== Thioredoxin peroxidase 2 (PF3D7_1215000) in Plasmodium falciparum ==

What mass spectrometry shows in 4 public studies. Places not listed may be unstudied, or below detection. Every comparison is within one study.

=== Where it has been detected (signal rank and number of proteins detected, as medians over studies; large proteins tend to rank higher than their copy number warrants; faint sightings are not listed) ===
stage V gametocytes | #210 of 2300 (1 study)
cultured cells | #310 of 4100 (1 study)
gametocytes | #630 of 4300 (1 study)
cultured cells (Plasmodium falciparum with Homo sapiens) | #680 of 2500 (1 study)

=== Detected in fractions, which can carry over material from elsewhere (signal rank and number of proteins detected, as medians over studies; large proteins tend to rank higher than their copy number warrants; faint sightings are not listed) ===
gametocytes, 45-60% sucrose fraction | #66 of 1700 (1 study)
gametocytes, 35-45% sucrose fraction | #76 of 1700 (1 study)
gametocytes, 25-35% sucrose fraction | #260 of 1600 (1 study)

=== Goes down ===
Plasmodium falciparum parasites in cultured human red blood cells, whole cell lysate | GID1 knockout vs wild type | 1.5-fold (n=5)
Plasmodium falciparum parasites in cultured human red blood cells, whole cell lysate | GID2 knockout vs wild type | 2.1-fold (n=5)